# Trypanosoma cruzi C4B63_31g107 (Uncharacterized protein)

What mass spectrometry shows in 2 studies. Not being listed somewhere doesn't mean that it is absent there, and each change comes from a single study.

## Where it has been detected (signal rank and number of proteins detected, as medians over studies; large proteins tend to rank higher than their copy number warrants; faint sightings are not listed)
trypomastigotes	rank 1000 of 2300 (1 study)

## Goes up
Trypanosoma cruzi Sylvio X10 metacyclic trypomastigotes purified from culture vs Trypanosoma cruzi Sylvio X10 epimastigotes from axenic culture; metacyclic trypomastigotes vs epimastigotes: 2.2x (n=4)
Trypanosoma cruzi Sylvio X10 amastigotes purified from infected H9-C2 cardiomyocyte cultures vs Trypanosoma cruzi Sylvio X10 epimastigotes from axenic culture; amastigotes vs epimastigotes: 2.4x (n=4)
Trypanosoma cruzi Sylvio X10 cell culture-derived trypomastigotes from infected H9-C2 cardiomyocyte cultures vs Trypanosoma cruzi Sylvio X10 epimastigotes from axenic culture; cell-derived trypomastigotes vs epimastigotes: 2x (n=4)